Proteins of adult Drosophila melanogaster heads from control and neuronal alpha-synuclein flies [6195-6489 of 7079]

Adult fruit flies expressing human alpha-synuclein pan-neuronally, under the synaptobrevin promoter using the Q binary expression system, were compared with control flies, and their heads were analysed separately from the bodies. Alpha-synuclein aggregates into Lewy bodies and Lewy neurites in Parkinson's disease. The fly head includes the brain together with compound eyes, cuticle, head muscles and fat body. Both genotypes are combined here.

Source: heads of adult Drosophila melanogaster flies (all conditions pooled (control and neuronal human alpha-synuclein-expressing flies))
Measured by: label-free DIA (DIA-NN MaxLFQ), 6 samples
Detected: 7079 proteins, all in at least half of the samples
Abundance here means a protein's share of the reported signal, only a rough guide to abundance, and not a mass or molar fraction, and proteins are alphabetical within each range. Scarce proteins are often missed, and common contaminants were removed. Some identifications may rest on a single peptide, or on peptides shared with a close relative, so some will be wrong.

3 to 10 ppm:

| gene name | protein name |
| --- | --- |
| 0670/06 | LD24362p |
| Aduk | Serine/threonine-protein kinase ULK3 |
| AlkB | AlkB, isoform A |
| angel | Protein angel |
| anon-WO0140519.232 | Uncharacterized protein, isoform A |
| APC4 | Anaphase-promoting complex subunit 4 |
| Aplip1 | JNK-interacting protein 1 |
| Arl4 | ADP ribosylation factor-like 4, isoform B |
| ash1 | Histone-lysine N-methyltransferase ash1 |
| AstC-R2 | Allatostatin C receptor 2, isoform F |
| Aven | Apoptosis and caspase activation inhibitor, isoform A |
| BBS9 | Bardet-Biedl syndrome 9 |
| bbx | Bobby sox |
| BcDNA:AT13539 | AT13539p |
| BcDNA:RE20991 | Galectin |
| BcDNA:RE70748 | Uncharacterized protein |
| beat-Va | Beaten path Va, isoform A |
| BEST:LD10347 | LD10347p |
| BEST:LD39762 | LD41638p |
| beta3GalTII | Hexosyltransferase |
| Bka | Bekka |
| BP1011 | Seminal fluid protein |
| bsd | non-specific serine/threonine protein kinase |
| Bx | Beadex, isoform D |
| Cad86C | Cadherin-86C |
| CadN2 | Putative neural-cadherin 2 |
| CCHa1-R | Neuropeptide CCHamide-1 receptor |
| CCHa2-R | Neuropeptide CCHamide-2 receptor |
| Cda4 | Chitin deacetylase-like 4 |
| CG10341 | H/ACA ribonucleoprotein complex non-core subunit NAF1 |
| cg10466 | RNA-binding motif protein, X-linked 2 |
| CG10854 | GH12661p |
| cg11777 | Peptidyl-prolyl cis-trans isomerase |
| CG13509 | Uncharacterized protein, isoform G |
| CG13886 | LD06737p1 |
| CG15770 | Centrosomal protein of 162 kDa |
| CG15785 | Uncharacterized protein, isoform C |
| CG1672 | Phosphatidylcholine 2-acylhydrolase |
| CG16994 | Uncharacterized protein, isoform C |
| CG31957 | Probable RNA-binding protein EIF1AD |
| CG32771 | Uncharacterized protein, isoform C |
| CG42673 | Capon-like protein |
| CG4709 | Zinc finger CCCH-type with G patch domain-containing protein |
| CG5275 | GH01248p |
| CG5917 | Dipeptidase |
| CG6911 | IP01388p |
| CG6994 | ATP-dependent RNA helicase |
| CG7194 | Cyclic GMP-AMP synthase-like protein |
| CG8414 | Polynucleotide 5'-hydroxyl-kinase NOL9 |
| CG9288 | COX assembly mitochondrial protein |
| cic | Putative transcription factor capicua |
| Cox10 | Heme O synthase |
| Cpr76Bc | Cuticular protein 76Bc, isoform C |
| CT30663 | Uncharacterized protein, isoform C |
| Cubn | Cubilin homolog |
| cv | Crossveinless |
| cwo | Transcription factor cwo |
| CycK | Cyclin K, isoform A |
| Cyp318a1 | Probable cytochrome P450 318a1 |
| Cyt-c-d | Cytochrome c-1 |
| dbo | Kelch-like protein diablo |
| Debcl | BG1 |
| Dh44-R1 | Diuretic hormone 44 receptor 1 |
| dikar | Dikar, isoform F |
| Dlip1 | Dorsal interacting protein 1, isoform B |
| Dlip3 | Dorsal interacting protein 3 |
| Dll | Homeotic protein distal-less |
| Dmel\CG10222 | GPN-loop GTPase 2 |
| Dmel\CG10286 | GH12023p |
| Dmel\CG10339 | COesterase domain-containing protein |
| Dmel\CG10344 | Palmitoyltransferase |
| Dmel\CG10383 | LD21810p |
| Dmel\CG10621 | FI01821p |
| Dmel\CG11537 | GH21943p |
| Dmel\CG11808 | GH08125p |
| Dmel\CG11882 | FI15955p1 |
| Dmel\CG11893 | IP11926p |
| Dmel\CG12081 | LD20420p |
| Dmel\CG12236 | FI01104p |
| Dmel\CG12301 | LD31322p |
| Dmel\CG12320 | AAR2 splicing factor homolog |
| Dmel\CG12795 | LD41381p |
| Dmel\CG12911 | Uncharacterized protein, isoform D |
| Dmel\CG13101 | LD06593p |
| Dmel\CG13117 | GEO07195p1 |
| Dmel\CG13133 | IP07647p |
| Dmel\CG13321 | RE03883p |
| Dmel\CG13531 | Uncharacterized protein, isoform B |
| Dmel\CG13933 | LD18443p |
| Dmel\CG13999 | Transmembrane protein 138 |
| Dmel\CG14298 | GEO12059p1 |
| Dmel\CG14322 | Uncharacterized protein, isoform B |
| Dmel\CG14647 | BTB domain-containing protein |
| Dmel\CG14855 | MFS domain-containing protein |
| Dmel\CG14881 | Uncharacterized protein, isoform A |
| Dmel\CG1492 | RE13973p |
| Dmel\CG14985 | FI11682p |
| Dmel\CG15046 | FI18411p1 |
| Dmel\CG15107 | Regulatory protein zeste |
| Dmel\CG15414 | IP10807p |
| Dmel\CG15432 | GEO11163p1 |
| Dmel\CG15435 | AT19250p |
| Dmel\CG15744 | Remoulade |
| Dmel\CG16798 | RE22905p |
| Dmel\CG16989 | HEAT repeat-containing protein 6 |
| Dmel\CG17219 | Histidine protein methyltransferase 1 homolog |
| Dmel\CG17271 | Uncharacterized protein, isoform A |
| Dmel\CG17385 | IP01247p |
| Dmel\CG17600 | Uncharacterized protein, isoform D |
| Dmel\CG17834 | FI04485p |
| Dmel\CG17996 | COX assembly mitochondrial protein |
| Dmel\CG18327 | Uncharacterized protein, isoform A |
| Dmel\CG18641 | MIP30168p |
| Dmel\CG1888 | RE61424p |
| Dmel\CG2875 | LD21615p |
| Dmel\CG31917 | RE52596p2 |
| Dmel\CG32603 | RE22786p |
| Dmel\CG33181 | Uncharacterized protein, isoform C |
| Dmel\CG3437 | SAC3/GANP/THP3 conserved domain-containing protein |
| Dmel\CG3520 | FI21439p1 |
| Dmel\CG3651 | GH15431p |
| Dmel\CG4393 | IP14385p |
| Dmel\CG4676 | Palmitoyltransferase |
| Dmel\CG4896 | Uncharacterized protein, isoform D |
| Dmel\CG5282 | Dipeptidase |
| Dmel\CG5522 | Uncharacterized protein, isoform A |
| Dmel\CG5849 | Aminopeptidase |
| Dmel\CG5877 | Uncharacterized protein, isoform A |
| Dmel\CG5984 | Filamin-A |
| Dmel\CG6928 | LD07878p |
| Dmel\CG7275 | DDB1- and CUL4-associated factor 13 |
| Dmel\CG7326 | E3 ubiquitin-protein ligase E3D |
| Dmel\CG7342 | IP21962p |
| Dmel\CG7518 | Uncharacterized protein, isoform H |
| Dmel\CG8492 | lysozyme |
| Dmel\CG9447 | Acyl_transf_3 domain-containing protein |
| Dmel\CG9467 | Uncharacterized protein, isoform C |
| Dmel\CG9663 | GH24286p |
| Dmel\CG9782 | RE04467p |
| Dmel\CG9799 | WD repeat-containing protein 55 homolog |
| dmIP6K | Kinase |
| Dm_3R:49681 | GEO11067p1 |
| dpr10 | Defective proboscis extension response 10, isoform A |
| dpr11 | Defective proboscis extension response 11, isoform B |
| dpr13 | Defective proboscis extension response 13, isoform B |
| dpr15 | Defective proboscis extension response 15, isoform A |
| dpr4 | Defective proboscis extension response 4 |
| Drsl5 | Drosomycin-like 5 |
| dtn | Detonator, isoform E |
| Dyrk3 | Putative dual specificity tyrosine-phosphorylation-regulated kinase 3 homolog |
| E(Pc) | Enhancer of polycomb-like protein |
| EG:103E12.3 | Glycosyltransferase family 92 protein |
| EG:22E5.7 | GH10944p |
| Ekar | Eye-enriched kainate receptor, isoform B |
| EloA | Transcription elongation factor B polypeptide 3 |
| Fatp2 | Fatty acid transport protein 2, isoform D |
| FBgn0053978 | Uncharacterized protein, isoform C |
| FBpp0074674 | FI21813p1 |
| Fbw5 | F-box and WD repeat domain containing 5 |
| Fgop2 | FGFR1 oncogene partner 2 homolog |
| Fili | Fish-lips, isoform E |
| fiz | Fezzik, isoform A |
| FMRFa | FMRFamide-related peptides |
| frc | UDP-sugar transporter UST74c |
| fz | Frizzled |
| G6p | FI19814p1 |
| GATAd | FI19405p1 |
| gbb | Protein 60A |
| Gcn2 | Gcn2, isoform C |
| GlcAT-P | Galactosylgalactosylxylosylprotein 3-beta-glucuronosyltransferase P |
| Grik | Grik, isoform C |
| GstD11 | Glutathione S transferase D11, isoform B |
| gus | Protein gustavus |
| Hakai | E3 ubiquitin-protein ligase Hakai |
| hang | Zinc finger protein hangover |
| hay | General transcription and DNA repair factor IIH helicase/translocase subunit XPB |
| hbs | Hibris, isoform B |
| Hel89B | Helicase 89B, isoform B |
| HemK2 | Methyltransferase HEMK2 |
| Hipk | Homeodomain interacting protein kinase, isoform D |
| Hmgcr | 3-hydroxy-3-methylglutaryl-coenzyme A reductase |
| HP4 | FI01426p |
| HSPC300 | FI14118p |
| hwt | Heavyweight, isoform A |
| ida | Anaphase-promoting complex subunit 5 |
| Ire1 | Endoribonuclease |
| jim | Jim, isoform F |
| kek3 | IP22191p |
| kek6 | Kekkon 6, isoform B |
| Ktch | FI21270p1 |
| Kul | Kuzbanian-like, isoform A |
| l(2)10685 | NOL1/NOP2/Sun domain family member 4 |
| Lcch3 | Gamma-aminobutyric acid receptor subunit beta-like |
| Lgr1 | LP13728p |
| Lint-O | L(3)mbt interactor in ovarian somatic cells, isoform A |
| lmgB | AT07979p2 |
| LSm-4 | COMM domain-containing protein 5 |
| magu | FI05255p |
| Mal-A6 | Maltase A6, isoform C |
| mamo | Maternal gene required for meiosis, isoform H |
| Mat89Ba | Nucleolar protein 6 |
| MED7 | Mediator of RNA polymerase II transcription subunit 7 |
| MESR4 | Misexpression suppressor of ras 4, isoform A |
| Mgat2 | Alpha-1,6-mannosyl-glycoprotein 2-beta-N-acetylglucosaminyltransferase |
| miple1 | Midkine and pleiotrophin 1, isoform A |
| mr | Anaphase-promoting complex subunit 2 |
| Mt2 | Methyltransferase 2, isoform C |
| mthl9 | Probable G-protein coupled receptor Mth-like 9 |
| mus101 | Mutagen-sensitive 101 |
| muskelin | FI21269p1 |
| mxc | Multi sex combs, isoform A |
| myo | LD29161p |
| Naa80 | N-alpha-acetyltransferase 80 |
| Ncoa6 | Nuclear receptor coactivator 6, isoform F |
| Neto | Neuropilin and tolloid-like, isoform B |
| NimC1 | Nimrod C1, isoform B |
| noc | Zinc finger protein Noc |
| Nop17l | Protein kintoun |
| nvy | Nervy, isoform D |
| O-fut2 | GDP-fucose protein O-fucosyltransferase 2 |
| Odj | LD33778p |
| p190 | LD40262p |
| pcx | Protein pecanex |
| Pdss2 | Decaprenyl diphosphate synthase subunit 2, isoform A |
| per | Period circadian protein |
| Pex13 | Peroxin-13 |
| Pgant35A | Polypeptide N-acetylgalactosaminyltransferase 35A |
| PGRP-LA | Peptidoglycan-recognition protein LA |
| PGRP-LC | Peptidoglycan-recognition protein LC |
| Phax | Phosphorylated adapter RNA export protein |
| Plp | Pericentrin-like protein, isoform F |
| plum | MIP08606p |
| PolI | DNA polymerase iota |
| Polr1H | DNA-directed RNA polymerase subunit |
| Polr2M | DNA-directed RNA polymerase II subunit GRINL1A |
| Polr3B | DNA-directed RNA polymerase III subunit RPC2 |
| Polr3E | LD32951p |
| Polr3F | DNA-directed RNA polymerase III subunit RPC6 |
| Pop1 | FI18256p1 |
| prel | Protein preli-like |
| prg | Zinc finger protein piragua |
| Pxd | Peroxidase |
| Pyroxd1 | Pyridine nucleotide-disulfide oxidoreductase domain-containing protein 1 |
| Q9VNB7 | Uncharacterized protein, isoform A |
| qless | All trans-polyprenyl-diphosphate synthase PDSS1 |
| Rab23 | Ras-related protein Rab-23 |
| Rad60 | DNA repair protein Rad60 |
| Rbf2 | RE32990p |
| rdog | LD17001p |
| RecQ5 | DNA helicase |
| Reg-5 | Rhythmically expressed gene 5 protein |
| REPTOR | Protein CREBRF homolog |
| retn | Protein dead ringer |
| RIOK2 | Non-specific serine/threonine protein kinase |
| RluA-2 | Pseudouridylate synthase RPUSD2 |
| Rnf146 | E3 ubiquitin-protein ligase |
| rst | Irregular chiasm C-roughest protein |
| Rubicon | Rubicon, isoform A |
| Sas10 | Something about silencing protein 10 |
| Saysd1 | SAYSvFN domain-containing protein 1 |
| SCCRO3 | DCN1-like protein 3 |
| scny | Ubiquitin carboxyl-terminal hydrolase 36 |
| scyl | Protein scylla |
| Sgf29 | SAGA-associated factor 29kDa |
| Slc45-1 | LP09277p |
| sle | Protein slender lobes |
| SmydA-1 | GH11294p |
| Snmp2 | Sensory neuron membrane protein 2 |
| snRNP-U1-C | U1 small nuclear ribonucleoprotein C |
| sog | Dorsal-ventral patterning protein Sog |
| sotv | Exostosin-2 |
| Sp212 | Serine-peptidase 212 |
| spel1 | DNA mismatch repair protein spellchecker 1 |
| SPR | Sex peptide receptor |
| Sptz | Zinc finger FYVE domain-containing protein 26 homolog |
| spz3 | Protein spaetzle 3 |
| ssh | Protein phosphatase Slingshot |
| Su(H) | Suppressor of hairless protein |
| Su(var)3-7 | Protein suppressor of variegation 3-7 |
| svp | Steroid receptor seven-up, isoform A |
| tai | Taiman, isoform G |
| TfAP-2 | Transcription factor AP-2, isoform D |
| tinc | Protein tincar |
| Tip60 | Histone acetyltransferase Tip60 |
| Tis11 | Protein TIS11 |
| Tmem131 | Transmembrane protein 131 homolog |
| Toll-6 | Toll-like receptor 6 |
| Trf2 | TATA box-binding protein-like 1 |
| trmt44 | Probable tRNA (uracil-O(2)-)-methyltransferase |
| unc-119 | Protein unc-119 homolog |
| Usp15-31 | ubiquitinyl hydrolase 1 |
| Wdr92 | IP21091p |
| wry | Weary, isoform B |
| wts | Serine/threonine-protein kinase Warts |
| ZnT41F | LD05335p |